Title: Neurospora crassa tim9 – Mitochondrial import inner membrane translocase subunit tim9

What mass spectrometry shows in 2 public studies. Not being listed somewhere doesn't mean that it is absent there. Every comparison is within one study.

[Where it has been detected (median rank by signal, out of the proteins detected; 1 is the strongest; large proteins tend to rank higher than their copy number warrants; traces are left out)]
- cultured cells	rank 1200 of 3600 (1 study)
- conidia	rank 1600 of 3600 (1 study)
- mycelium	rank 2000 of 3600 (1 study)